## NFATC2-interacting protein (NFATC2IP) in Homo sapiens [Q8NCF5] (entries 1 to 168 of 337)

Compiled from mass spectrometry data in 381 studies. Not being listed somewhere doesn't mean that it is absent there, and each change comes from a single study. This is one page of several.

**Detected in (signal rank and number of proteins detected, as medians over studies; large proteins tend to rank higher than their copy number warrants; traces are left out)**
- OPM-2 cells: #1100 of 8100 (1 study)
- saliva: #470 of 1000 (1 study)
- KM12 cells: #1400 of 6700 (1 study)
- LS1034 cells: #1600 of 7900 (1 study)
- LP-1 cells: #1700 of 8100 (1 study)
- cancer cell lines: #1700 of 6600 (1 study)
- 1321N1 cells: #2300 of 11000 (1 study)
- MelJuSo cells: #1900 of 6700 (1 study)
- T-REx-293 cells: #2200 of 7100 (2 studies, 1100 to 3200)
- AsPC-1 cells: #2000 of 5300 (2 studies, 1900 to 2100)
- OE33 cells: #1900 of 4600 (2 studies, 560 to 3200)
- BeWo b30 cells: #1800 of 4000 (1 study)
- A375R cells: #2200 of 5600 (1 study)
- HCT-15 cells: #2200 of 5900 (2 studies, 1800 to 2700)
- HUVEC-CS cells: #2300 of 5900 (1 study)
- MM.1S cells: #2400 of 6800 (5 studies, 1800 to 3500)
- LM2 cells: #2500 of 7400 (1 study)
- Flp-In 293 cells: #2600 of 7700 (1 study)
- RKO cells: #2100 of 4700 (4 studies, 1400 to 3400)
- SK-BR-3 cells: #2300 of 5700 (2 studies, 2000 to 2500)
- SK-MEL-28 cells: #3200 of 11000 (1 study)
- KM12SM cells: #2500 of 6700 (1 study)
- CD8+ CAR-T cells: #2500 of 6400 (1 study)
- HMC3 cells: #2800 of 8100 (2 studies, 1800 to 3800)
- T47D cells: #2300 of 5200 (6 studies, 2000 to 4200)
- mammary epithelial and breast cancer cell lines: #2100 of 4300 (1 study)
- A2780 cells: #2800 of 7600 (2 studies, 2000 to 3600)
- MNT-1 cells: #2500 of 5800 (2 studies, 2300 to 2700)
- Caco-2 cells: #2500 of 5800 (2 studies, 1200 to 3700)
- tonsil: #2300 of 5000 (1 study)
- NCI-H660 cells: #3300 of 9500 (1 study)
- AC16 cells: #2700 of 6500 (2 studies, 1700 to 3700)
- HL-60 cells: #2400 of 4800 (2 studies, 1700 to 3000)
- VL-17A cells: #2700 of 6100 (1 study)
- MV4-11 cells: #3100 of 8100 (2 studies, 2500 to 3700)
- H441 cells: #3000 of 7700 (2 studies, 1600 to 4500)
- DLD-1 cells: #3300 of 8900 (3 studies, 3000 to 4500)
- spleen: #2000 of 3200 (1 study)
- HaCaT cells: #3200 of 8400 (3 studies, 3100 to 4000)
- SW480 cells: #3200 of 8500 (3 studies, 3100 to 4100)
- MOLT-4 cells: #2600 of 5600 (2 studies, 2400 to 2800)
- prostate cancer cells: #3500 of 9600 (1 study)
- THP-1 cells: #2700 of 5900 (6 studies, 1700 to 4100)
- HEK293T cells: #3000 of 7100 (20 studies, middle half 2300 to 3700)
- CD8+ T cells: #1900 of 2900 (1 study)
- trophectoderm-like cells: #3300 of 8600 (1 study)
- pancreatic cancer cell lines: #2100 of 3500 (1 study)
- iPSC-derived neurons: #3300 of 8100 (3 studies, 2900 to 5600)
- cerebral organoids: #2900 of 6500 (2 studies, 2500 to 3400)
- AGS cells: #3000 of 6500 (2 studies, 2300 to 3600)
- HFFF-TERT fibroblasts (Homo sapiens with Human betaherpesvirus 5): #3300 of 7800 (1 study)
- EGI-1 cells: #2800 of 5800 (1 study)
- DU145 cells: #2900 of 6200 (2 studies, 2800 to 3000)
- Burkitt lymphoma tumor: #2600 of 4900 (1 study)
- prostate tumor orthograft (Homo sapiens with Mus musculus): #2000 of 3000 (1 study)
- PNT1A cells: #2700 of 5300 (1 study)
- TIG-3 cells: #3100 of 6700 (1 study)
- hematopoietic stem cells: #2200 of 3500 (1 study)
- HaCaT cells (Homo sapiens with Human alphaherpesvirus 1): #3100 of 6600 (1 study)
- cultured cancer cells: #3500 of 8300 (1 study)
- LM3 cells: #2800 of 5300 (1 study)
- pluripotent stem cells: #2900 of 5600 (1 study)
- MOLM-13 cells: #3200 of 6600 (2 studies, 2100 to 4300)
- HEK293 Flp-In cells: #3600 of 8400 (1 study)
- OCI-AML2 cells: #2600 of 4400 (1 study)
- KM12C cells: #3300 of 6800 (1 study)
- cultured breast cell line: #3300 of 6900 (1 study)
- breast tumor: #2700 of 4700 (2 studies, 2600 to 2900)
- MDA-MB-231-LM2 cells: #3000 of 5600 (1 study)
- LX-2 cells: #3500 of 7300 (2 studies, 2500 to 4400)
- SK-MEL-2 cells: #3300 of 6600 (1 study)
- memory T cells: #3100 of 5500 (1 study)
- SEM cells: #3800 of 8100 (1 study)
- Merkel cell carcinoma xenograft tumor (Homo sapiens with Mus musculus): #4400 of 11000 (1 study)
- OVCAR-8 cells: #3300 of 6000 (1 study)
- colon organoids: #3600 of 7500 (1 study)
- HCC1937 cells: #2700 of 4100 (1 study)
- HCT116 cells: #3400 of 6500 (16 studies, middle half 3300 to 4200)
- SNU-C5 cells (Homo sapiens with Escherichia coli): #4100 of 9100 (1 study)
- AMO-1 cells: #3100 of 5300 (1 study)
- lymphoma cell lines: #4100 of 9100 (1 study)
- LS180 cells: #4500 of 11000 (1 study)
- leukemic stem/progenitor cells: #3800 of 7800 (1 study)
- H1299 cells: #3700 of 7500 (2 studies, 2400 to 5000)
- MCF-7 cells: #3500 of 6600 (13 studies, middle half 2900 to 4100)
- Calu-3 cells: #3700 of 7400 (2 studies, 3700 to 3800)
- GP2d cells: #3400 of 6200 (1 study)
- PSN1 cells: #4100 of 8900 (1 study)
- T cells: #3000 of 4900 (2 studies, 2600 to 3500)
- MEL202 R625G-DEG cells: #3900 of 7900 (1 study)
- A375 cells: #3400 of 6200 (9 studies, middle half 2500 to 3700)
- induced pluripotent stem cells: #3900 of 7900 (9 studies, middle half 3700 to 4000)
- 22Rv1 cells: #3400 of 6000 (5 studies, 2100 to 4200)
- RPMI-8226 cells: #3500 of 6200 (2 studies, 3400 to 3600)
- Caco-2 cells (Homo sapiens with Severe acute respiratory syndrome coronavirus 2): #3800 of 7400 (1 study)
- PC-3 cells: #3800 of 7500 (4 studies, 3100 to 4700)
- SNU-C5 cells: #4000 of 8000 (1 study)
- HAP1 cells: #3800 of 7100 (8 studies, middle half 3000 to 4300)
- colon cancer cells: #3500 of 6100 (1 study)
- U2OS cells: #3900 of 7600 (7 studies, 3700 to 4200)
- Ramos cells: #3600 of 6600 (3 studies, 2700 to 4300)
- fibroblasts (Homo sapiens with human cytomegalovirus): #3700 of 6600 (1 study)
- MIA PaCa-2 cells: #3700 of 6800 (5 studies, 1900 to 4100)
- Jurkat cells: #3800 of 7100 (6 studies, 2400 to 4600)
- HepG2 cells: #4000 of 7700 (13 studies, middle half 3100 to 4600)
- LNCaP cells: #3700 of 6600 (3 studies, 3400 to 4300)
- Panc-1 cells: #3800 of 7200 (4 studies, 3000 to 5100)
- articular chondrocytes: #3900 of 7200 (1 study)
- Calu-3 cells (Homo sapiens with Severe acute respiratory syndrome coronavirus 2): #3900 of 7400 (3 studies, 3700 to 4300)
- SW1990 cells: #3800 of 7000 (1 study)
- naive T cells: #3400 of 5400 (1 study)
- dermal microvascular endothelial cells: #3800 of 6700 (2 studies, 3600 to 3900)
- mammary xenograft tumor (Homo sapiens with Mus musculus): #4100 of 8100 (1 study)
- fibroblasts: #3600 of 6200 (2 studies, 2900 to 4300)
- mobilized peripheral blood CD34+ cells: #4200 of 8300 (1 study)
- T-ALL cells: #4000 of 7500 (1 study)
- peripheral blood mononuclear cells: #3700 of 6300 (3 studies, 2700 to 4100)
- U937 cells: #3200 of 4700 (2 studies, 2100 to 4200)
- D283 Med cells: #4500 of 9600 (1 study)
- Huh7 cells: #4400 of 9000 (4 studies, 3600 to 4800)
- low-grade serous ovarian carcinoma cell lines: #3400 of 5500 (1 study)
- HPAC cells: #3700 of 6100 (1 study)
- endothelial colony forming cells: #4300 of 8300 (1 study)
- K562 cells: #4000 of 7300 (13 studies, middle half 3400 to 4300)
- A549 cells: #4100 of 7500 (14 studies, middle half 3900 to 4500)
- RC-K8 cells: #4200 of 7800 (1 study)
- iPSC-derived endothelial cells: #3900 of 6700 (1 study)
- SH-SY5Y cells: #4400 of 8900 (6 studies, 3300 to 6200)
- colorectal tumor: #4700 of 10000 (1 study)
- BT-474 cells: #3600 of 5800 (4 studies, 2700 to 3700)
- glioma stem cells: #4400 of 8500 (2 studies, 3700 to 5100)
- GSC456 glioblastoma stem cells: #4000 of 7000 (1 study)
- cancer-associated fibroblasts: #3900 of 6700 (2 studies, 3500 to 4400)
- MD55A3 cells: #4200 of 7700 (1 study)
- colorectal cancer organoids: #3800 of 6200 (1 study)
- SU.86.86 cells: #4300 of 7900 (1 study)
- SNU-423 cells: #3900 of 6600 (1 study)
- iPSC-derived cardiomyocytes: #5100 of 11000 (1 study)
- HMy2.C1R cells: #4300 of 7700 (1 study)
- HEK293 cells: #4200 of 7200 (23 studies, middle half 3000 to 4600)
- U-87 MG cells: #4400 of 7900 (2 studies, 3700 to 5000)
- BT-549 cells: #3800 of 5900 (2 studies, 2900 to 4700)
- DKFZ-BT66 cells: #3700 of 5700 (1 study)
- SaOS-2 cells: #4100 of 7000 (1 study)
- HT-29 cells: #4800 of 9100 (3 studies, 2800 to 4900)
- HCCLM3 cells: #3800 of 5800 (1 study)
- SUM159PT cells: #3700 of 5600 (3 studies, 3300 to 3800)
- EA.hy926 cells: #4400 of 7900 (2 studies, 2600 to 6200)
- CD34+ hematopoietic stem/progenitor cells: #4200 of 7000 (1 study)
- urothelial cells (Homo sapiens with BK polyomavirus): #4300 of 7500 (1 study)
- NALM-6 cells: #4500 of 8100 (1 study)
- MDA-MB-231 cells: #4100 of 6600 (7 studies, 3300 to 5500)
- cholangiocytes: #4400 of 7500 (1 study)
- melanoma cells: #4400 of 7400 (1 study)
- MCF10A cells: #4400 of 7400 (3 studies, 3700 to 5700)
- lung adenocarcinoma cells: #4300 of 7100 (2 studies, 2700 to 6000)
- A431 cells: #4600 of 7900 (1 study)
- AML cells: #4100 of 6200 (2 studies, 3700 to 4400)
- renal proximal tubular epithelial cells (Homo sapiens with BK polyomavirus): #4500 of 7500 (1 study)
- urothelial cells: #4500 of 7500 (1 study)
- cervical squamous cell carcinoma cells: #4200 of 6300 (1 study)
- MEG-01 cells: #4500 of 7300 (2 studies, 4200 to 4800)
- HUVEC: #4600 of 7500 (4 studies, 3100 to 5100)
- SW620 cells: #4400 of 7000 (2 studies, 4300 to 4500)
- THP-1 macrophages: #4400 of 7100 (1 study)
- brain endothelial cells: #4900 of 8500 (1 study)
- A549 cells (Homo sapiens with Simian adenovirus Y25 with Severe acute respiratory syndrome coronavirus 2): #4200 of 6400 (1 study)
- SK-MEL-147 cells: #4700 of 8000 (1 study)